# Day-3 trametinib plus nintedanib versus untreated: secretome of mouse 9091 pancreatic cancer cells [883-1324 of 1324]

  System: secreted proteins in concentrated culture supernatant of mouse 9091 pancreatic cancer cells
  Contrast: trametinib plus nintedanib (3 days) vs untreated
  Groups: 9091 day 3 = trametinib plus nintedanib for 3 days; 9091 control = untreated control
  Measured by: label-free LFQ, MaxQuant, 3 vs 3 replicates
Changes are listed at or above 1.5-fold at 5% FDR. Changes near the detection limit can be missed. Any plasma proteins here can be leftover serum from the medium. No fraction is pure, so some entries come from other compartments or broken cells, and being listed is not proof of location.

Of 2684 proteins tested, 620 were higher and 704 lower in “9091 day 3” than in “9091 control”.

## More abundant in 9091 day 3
gene_name	fold_change	same_direction_in	q
Hdhd2	1.9x	3/3	0.0003
Serf2/Serf1	1.9x	3/3	0.02
Lims1	1.9x	3/3	0.002
Exosc4	1.9x	3/3	0.002
Mpi	1.9x	3/3	0.004
Snrpa1	1.9x	3/3	0.01
Lypla2	1.9x	3/3	0.01
Npepps	1.8x	3/3	3e-05
Ilf2	1.8x	3/3	0.0003
Fah	1.8x	3/3	0.0003
Ppp2ca	1.8x	3/3	0.0004
Efna5	1.8x	3/3	0.0005
Zfr	1.8x	3/3	0.008
Ugp2	1.8x	3/3	0.0003
Actr10	1.8x	3/3	0.004
Fkbp3	1.8x	3/3	5e-05
Pmm2	1.8x	3/3	0.004
Dhx15	1.8x	3/3	0.001
Twf2	1.8x	3/3	0.0007
Hmgb1	1.8x	3/3	0.0004
Tor1aip1	1.8x	3/3	0.01
Ptprm	1.8x	3/3	0.0002
Ggps1	1.8x	3/3	0.004
Esd	1.8x	3/3	0.0003
Ptgr1	1.8x	3/3	0.0005
Snrpd1	1.8x	3/3	0.003
Guk1	1.8x	3/3	0.006
Gm2a	1.8x	3/3	0.001
Atrn	1.8x	3/3	0.02
Gpx1	1.8x	3/3	0.01
Aspa	1.8x	3/3	0.03
Dag1	1.8x	3/3	0.002
Nono	1.8x	3/3	0.0007
Dbi	1.8x	3/3	0.0005
Pml	1.8x	3/3	0.01
Tatdn1	1.8x	3/3	0.003
Rbmxl1	1.8x	3/3	0.0002
Arglu1	1.8x	3/3	0.004
Sf3b2	1.8x	3/3	0.002
Ugdh	1.8x	3/3	0.0001
Marcksl1	1.8x	3/3	0.007
Ntaq1	1.8x	3/3	0.01
Akr1b1	1.8x	3/3	0.0003
Nit2	1.8x	3/3	0.0003
Gdi1	1.8x	3/3	0.0002
Bphl	1.8x	3/3	0.002
Lsm3	1.7x	3/3	0.002
Dnpep	1.7x	3/3	8e-05
Palmd	1.7x	3/3	0.005
Hspa2	1.7x	3/3	0.002
Ccn5	1.7x	3/3	0.02
Ca13	1.7x	3/3	0.004
Ppp5c	1.7x	3/3	0.002
Nbl1	1.7x	3/3	0.009
Dpysl3	1.7x	3/3	3e-05
Dpp3	1.7x	3/3	0.0008
Sub1	1.7x	3/3	0.01
Ptprk	1.7x	3/3	4e-05
Spart	1.7x	3/3	0.003
Nck1	1.7x	3/3	0.01
Col1a2	1.7x	3/3	0.01
Pgm2	1.7x	3/3	0.0005
Marcks	1.7x	3/3	0.001
Mthfd1	1.7x	3/3	0.002
QNG1	1.7x	3/3	0.0006
Nutf2	1.7x	3/3	0.0002
Camk2g	1.7x	3/3	0.003
Dglucy	1.7x	3/3	0.008
Copb1	1.7x	3/3	0.002
Xpnpep1	1.7x	3/3	0.0002
Sod1	1.7x	3/3	0.0002
Cd99	1.7x	3/3	8e-05
Prkaca/Prkacb	1.7x	3/3	0.001
Arfgap3	1.7x	3/3	0.009
Chchd2	1.7x	3/3	0.01
Xrn2	1.7x	3/3	0.03
Aacs	1.7x	3/3	0.0003
Gatd3	1.7x	3/3	0.008
Ubqln2	1.7x	3/3	0.001
Hint1	1.7x	3/3	0.001
Cdh2	1.7x	3/3	0.0001
Matn2	1.7x	3/3	0.0005
Ran/Rasl2-9	1.7x	3/3	8e-05
Mdp1	1.7x	3/3	0.01
Dars1	1.7x	3/3	0.0001
Sarnp	1.7x	3/3	0.001
Skic8	1.7x	3/3	0.002
Cops5	1.7x	3/3	0.002
Ecpas	1.7x	3/3	0.04
Cstb	1.7x	3/3	0.0001
Tpmt	1.7x	3/3	0.02
Fasn	1.7x	3/3	0.0002
Cpped1	1.7x	3/3	0.001
Lactb2	1.7x	3/3	0.0006
Bcap31	1.7x	3/3	0.006
Lsm8	1.7x	3/3	0.002
Rnmt	1.7x	3/3	0.02
Prps1	1.7x	3/3	0.004
Dnajc8	1.6x	3/3	0.001
Aldh2	1.6x	3/3	0.02
Rab6a/Rab6b	1.6x	3/3	0.001
Blvra	1.6x	3/3	0.002
Parva	1.6x	3/3	0.0004
Snrpb/Snrpn	1.6x	3/3	0.002
Snu13	1.6x	3/3	0.02
Tsn	1.6x	3/3	0.0003
Pepd	1.6x	3/3	0.0001
Apeh	1.6x	3/3	0.0005
Akr1a1	1.6x	3/3	0.0004
Thumpd1	1.6x	3/3	0.003
Cd99l2	1.6x	3/3	0.003
Ddi2	1.6x	3/3	0.005
Ube2l3	1.6x	3/3	0.0001
Chst12	1.6x	3/3	0.03
Lpp	1.6x	3/3	0.0006
Tax1bp3	1.6x	3/3	0.01
Ppp2r2a	1.6x	3/3	0.003
Usp8	1.6x	3/3	0.02
Naxd	1.6x	3/3	0.004
Septin5	1.6x	3/3	0.02
Mtpn	1.6x	3/3	0.0002
Gpc4	1.6x	3/3	0.002
Sh3bgrl	1.6x	3/3	0.0001
Lypla1	1.6x	3/3	0.007
Rigi	1.6x	3/3	0.002
Prdx6	1.6x	3/3	0.0001
Gba1	1.6x	3/3	0.001
Rnpep	1.6x	3/3	0.0005
Rtcb	1.6x	3/3	0.01
Arf4	1.6x	3/3	0.002
Sirt5	1.6x	3/3	0.02
Rnase4	1.6x	3/3	0.0002
Drg2	1.6x	3/3	0.03
Lamp2	1.6x	3/3	0.0003
Eml2	1.6x	3/3	0.001
Acly	1.6x	3/3	0.001
Snrpa	1.6x	3/3	0.02
Uba6	1.6x	3/3	0.05
Dynlt3	1.6x	3/3	0.01
Necap2	1.6x	3/3	0.007
Tfg	1.6x	3/3	0.01
Lgalsl	1.6x	3/3	0.02
Suox	1.6x	3/3	0.0004
Dcun1d1	1.6x	3/3	0.01
Uba1	1.6x	3/3	0.0001
Zbtb8os	1.6x	3/3	0.004
Snrpd2	1.6x	3/3	0.006
Cmpk1	1.6x	3/3	0.001
Set	1.6x	3/3	0.0003
Prdx1	1.6x	3/3	0.0003
Tsnax	1.6x	3/3	0.001
Acp1	1.6x	3/3	0.001
Copg1	1.6x	3/3	0.0007
Xdh	1.6x	3/3	0.001
Atg16l1	1.5x	3/3	0.02
Hnrnpf	1.5x	3/3	0.002
Ufc1	1.5x	3/3	0.007
Ppp1ca	1.5x	3/3	0.004
Ptrhd1	1.5x	3/3	0.01
Snrpd3	1.5x	3/3	0.01
Pfkl	1.5x	3/3	0.0007
Cbx3	1.5x	3/3	0.001
Atp6v1g1	1.5x	3/3	0.009
Plcd1	1.5x	3/3	0.003
Maged1	1.5x	3/3	0.02
Pcdhga3	1.5x	3/3	0.001
Cul1	1.5x	3/3	0.005
Dclk1	1.5x	3/3	0.03
Supt5h	1.5x	3/3	0.002
RTRAF	1.5x	3/3	0.01
Commd8	1.5x	3/3	0.02
Glod4	1.5x	3/3	0.001
Parp3	1.5x	3/3	0.04
Dctn3	1.5x	3/3	0.04
Sbds	1.5x	3/3	0.006
Itpa	1.5x	3/3	0.003
Ahnak2	1.5x	3/3	0.01
Atp6v1a	1.5x	3/3	0.0008
Fnta	1.5x	3/3	0.004
Cap1	1.5x	3/3	0.0003
Sh3kbp1	1.5x	3/3	0.02
Rbbp4	1.5x	3/3	0.002
Qdpr	1.5x	3/3	0.002
Ostf1	1.5x	3/3	0.0005
Aco1	1.5x	3/3	0.0007
Thoc1	1.5x	3/3	0.05
Pfdn6	1.5x	3/3	0.02
Tbc1d10b	1.5x	3/3	0.03

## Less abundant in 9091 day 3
symbol	fold_change	same_direction_in	q
Sgsh	2x	3/3	0.0004
Pdap1	2x	3/3	0.002
C1qbp	2x	3/3	0.0008
Rras2	2x	3/3	0.001
Ankrd28	2x	2/2	0.01
Nedd4	2x	3/3	5e-05
Wnk1	2x	3/3	0.02
Myh9	2x	3/3	3e-05
Impdh2	2x	3/3	0.0002
Myl12a	2x	3/3	2e-05
Son	2x	3/3	0.002
Hsp90b1	2x	3/3	2e-05
Aamp	2x	3/3	0.0003
Ctsd	2x	3/3	2e-05
Anxa8	2x	3/3	0.009
Rpl10a	2x	3/3	5e-05
Cul5	2x	3/3	0.01
Adgrg6	2x	3/3	4e-05
Gsdmd	2x	3/3	0.02
Srp72	2x	3/3	0.0001
Rpl17	2x	3/3	0.0004
Sqstm1	2x	3/3	0.01
Pcdhga7	2x	3/3	0.002
Calr	2x	3/3	0.0001
Palld	1.9x	3/3	0.0004
Kpna3	1.9x	3/3	0.0006
Psat1	1.9x	3/3	3e-05
Q80UB0	1.9x	3/3	0.004
Lrpap1	1.9x	3/3	0.001
Chp1	1.9x	2/2	0.02
Dab2	1.9x	2/2	0.02
Ezr	1.9x	3/3	2e-05
Hk1	1.9x	3/3	4e-05
B3galt6	1.9x	3/3	0.01
St6gal1	1.9x	3/3	0.003
Hip1r	1.9x	2/2	0.02
Tgfbi	1.9x	3/3	0.02
Adam17	1.9x	3/3	0.002
Prss23	1.9x	3/3	0.02
Rpl36a	1.9x	3/3	0.0005
Rps20	1.9x	3/3	0.0001
P3h1	1.9x	2/2	0.01
Chchd4	1.9x	3/3	0.001
Cd81	1.9x	3/3	0.003
Cant1	1.9x	3/3	5e-05
Msln	1.9x	3/3	0.0001
Myl6b	1.9x	3/3	0.004
Rpl35a	1.9x	3/3	0.006
Bgn	1.9x	3/3	0.04
Flnb	1.9x	3/3	1e-05
Erc1	1.9x	3/3	0.003
Tubg1/Tubg2	1.9x	3/3	0.002
Plbd2	1.9x	3/3	1e-05
Phactr4	1.9x	3/3	0.007
Slc20a2	1.9x	3/3	0.01
FAM120A	1.9x	3/3	0.0004
Tpm2	1.9x	3/3	0.0002
Larp4	1.9x	3/3	0.002
Srp19	1.9x	3/3	0.002
Rpl8	1.9x	3/3	0.0008
Prrc2a	1.9x	3/3	0.01
Rps3a	1.9x	3/3	0.0004
Tulp3	1.8x	3/3	0.007
Ybx1	1.8x	3/3	4e-05
Tor1aip2	1.8x	3/3	0.003
Optn	1.8x	2/2	0.02
Mmp11	1.8x	3/3	0.01
Appl2	1.8x	3/3	0.006
Il1rn	1.8x	3/3	0.001
Efemp1	1.8x	3/3	7e-05
Wdr70	1.8x	3/3	0.006
Rpl31	1.8x	3/3	0.0004
Rcn2	1.8x	3/3	0.003
Sdc1	1.8x	3/3	0.004
Tmsb4x	1.8x	3/3	0.0003
Nedd4l	1.8x	2/2	0.02
Kpna4	1.8x	3/3	0.0002
Heatr3	1.8x	3/3	0.01
Bmp1	1.8x	3/3	0.0004
Myo1c	1.8x	3/3	0.003
Ddx59	1.8x	3/3	0.01
Ddx21	1.8x	3/3	0.01
Nckap1	1.8x	3/3	0.0009
Stx6	1.8x	2/2	0.02
Prkab1	1.8x	3/3	0.04
Htra2	1.8x	3/3	0.004
Msra	1.8x	3/3	0.01
Itga6	1.8x	3/3	0.009
Apoe	1.8x	3/3	0.002
Stx4	1.8x	3/3	0.01
Pmpca	1.8x	2/2	0.02
Myo5a	1.8x	3/3	0.02
Rps17	1.8x	3/3	0.0003
Hid1	1.8x	3/3	0.004
Hspe1	1.8x	3/3	0.01
Serpinh1	1.8x	3/3	0.0004
Rpl27	1.8x	3/3	0.002
Vps28	1.8x	3/3	0.006
Unc5b	1.8x	3/3	8e-05
Jpt1	1.8x	3/3	0.0006
Abcf1	1.8x	3/3	0.007
Gja1	1.8x	2/2	0.03
Nucb2	1.8x	3/3	0.0006
Pvr	1.8x	3/3	0.0008
Epb41l2	1.8x	3/3	0.0001
Gnb2	1.8x	3/3	0.004
Cox17	1.8x	3/3	0.005
Adam10	1.8x	3/3	0.0002
Clic4	1.8x	3/3	0.0003
Txndc5	1.8x	3/3	9e-05
Mcpt2	1.8x	2/2	0.02
Cars1	1.8x	3/3	8e-05
Fau	1.8x	3/3	0.0004
Arsk	1.8x	3/3	0.0005
Lrrfip1	1.8x	3/3	0.0001
Pbdc1	1.7x	3/3	0.002
Huwe1	1.7x	3/3	0.006
Ppp1r18	1.7x	3/3	0.0005
Kpnb1	1.7x	3/3	0.0001
Tmod3	1.7x	3/3	0.0007
Pdlim7	1.7x	3/3	0.001
Txndc12	1.7x	3/3	0.0003
Ehd4	1.7x	3/3	0.006
Nup43	1.7x	3/3	0.04
Atp5if1	1.7x	3/3	0.004
Tuba4a	1.7x	3/3	0.001
Rps16	1.7x	3/3	0.0007
Ahnak	1.7x	3/3	0.001
Htra1	1.7x	3/3	5e-05
Cpne3	1.7x	3/3	0.02
Ltbp3	1.7x	3/3	0.0006
Rps6	1.7x	3/3	0.001
Ncl	1.7x	3/3	5e-05
Gar1	1.7x	3/3	0.03
Mcm6	1.7x	3/3	0.05
Por	1.7x	3/3	0.004
Man2a1	1.7x	3/3	0.001
F2r	1.7x	3/3	0.02
Fus	1.7x	3/3	0.0004
Rangap1	1.7x	3/3	0.0003
Tpd52	1.7x	3/3	0.005
Fuca1	1.7x	3/3	0.0006
Flii	1.7x	3/3	0.0006
Glg1	1.7x	3/3	0.0005
Ero1a	1.7x	3/3	0.001
Mapre2	1.7x	3/3	0.02
Lrp1b	1.7x	3/3	0.0009
B3GNT2	1.7x	3/3	0.0007
Rps11	1.7x	3/3	0.001
Peak1	1.7x	3/3	0.03
Akap1	1.7x	3/3	0.05
Dok1	1.7x	3/3	0.01
Rps2	1.7x	3/3	0.0005
Siae	1.7x	3/3	0.003
Mfge8	1.7x	3/3	0.01
Rps3	1.7x	3/3	0.0008
Rpl30	1.7x	3/3	0.002
Fam20b	1.7x	3/3	0.003
Vat1	1.7x	3/3	0.0002
Snx3	1.7x	3/3	0.002
Jag1	1.7x	3/3	0.0009
Enpp1	1.7x	3/3	0.03
Farp1	1.7x	3/3	0.004
Mcm2	1.7x	3/3	0.03
Itm2b	1.7x	3/3	0.0002
Hyal1	1.7x	2/2	0.04
Rpl7	1.7x	3/3	0.01
Efnb1	1.6x	3/3	0.01
Ehd1	1.6x	3/3	0.0005
Tpd52l2	1.6x	3/3	0.0002
Nmt2	1.6x	3/3	0.009
Rpl4	1.6x	3/3	0.004
Dnaja1	1.6x	3/3	0.004
Dnajc10	1.6x	3/3	0.002
Rpl18a	1.6x	3/3	0.007
Fam3a	1.6x	3/3	0.005
Bcl2l13	1.6x	3/3	0.01
Cx3cl1	1.6x	3/3	0.004
Erbb2	1.6x	3/3	0.03
Zw10	1.6x	3/3	0.04
Rpl7a	1.6x	3/3	0.007
Tpm4	1.6x	3/3	0.0002
Ehbp1l1	1.6x	2/2	0.03
Mlec	1.6x	3/3	0.01
Coro1c	1.6x	3/3	0.0003
Rpl34	1.6x	3/3	0.002
Cltb	1.6x	3/3	0.0002
Hydin	1.6x	3/3	0.005
Mindy1	1.6x	3/3	0.003
Septin10	1.6x	3/3	0.04
Arhgef1	1.6x	3/3	0.01
Manf	1.6x	3/3	0.001
Vac14	1.6x	3/3	0.01
Ccl2	1.6x	3/3	0.02
Niban1	1.6x	3/3	0.0001
Luzp1	1.6x	3/3	0.02
Vapb	1.6x	3/3	0.02
Pgrmc1	1.6x	2/2	0.02
Pdgfc	1.6x	3/3	0.0004
Rps9	1.6x	3/3	0.001
Rpl13	1.6x	3/3	0.006
Ablim1	1.6x	3/3	0.01
Rps8	1.6x	3/3	0.01
Rps25	1.6x	3/3	0.001
Abi1	1.6x	3/3	0.004
Mgp	1.6x	3/3	0.006
Vps45	1.6x	3/3	0.01
Zyx	1.6x	3/3	0.003
Fmr1	1.6x	3/3	0.004
Rps18	1.6x	3/3	0.003
Ephx1	1.6x	3/3	0.02
Srrm1	1.6x	3/3	0.02
Pomgnt1	1.6x	3/3	0.007
F11r	1.6x	3/3	0.0006
Nap1l1	1.6x	3/3	0.002
Prcp	1.6x	3/3	0.001
Adprh	1.6x	3/3	0.002
Srp68	1.6x	3/3	0.01
Ipo9	1.6x	3/3	0.001
Rps19	1.6x	3/3	0.002
Flna	1.6x	3/3	5e-05
Usp15	1.6x	3/3	0.02
Tsr2	1.6x	3/3	0.01
P4hb	1.6x	3/3	0.0002
Trim16	1.6x	3/3	0.007
Fiz1	1.6x	3/3	0.01
Eif5	1.6x	3/3	0.003
Rpl14	1.6x	3/3	0.01
Cpsf1	1.6x	3/3	0.006
Lrp1	1.5x	3/3	0.0007
Septin11	1.5x	3/3	0.0002
Rps26	1.5x	3/3	0.006
Naga	1.5x	3/3	0.0005
Hectd4	1.5x	3/3	0.006
Npm1	1.5x	3/3	0.0003
Sec23b	1.5x	3/3	0.005
Msn	1.5x	3/3	0.0009
Rpl36	1.5x	3/3	0.01
Pa2g4	1.5x	3/3	0.0007
Cyb5b	1.5x	3/3	0.03
P3h4	1.5x	3/3	0.01
Bag2	1.5x	3/3	0.009
Rps15	1.5x	3/3	0.006
Cdcp1	1.5x	3/3	0.009
Pabpc1	1.5x	3/3	0.0003
Rpl6	1.5x	3/3	0.004
Brd3	1.5x	3/3	0.02
Rps7	1.5x	3/3	0.0004
Snx5	1.5x	3/3	0.01
Rpl15	1.5x	3/3	0.04
Vcam1	1.5x	3/3	0.0005
Igfbp7	1.5x	3/3	0.002
Eef1b	1.5x	3/3	0.0006
Tjp2	1.5x	3/3	0.002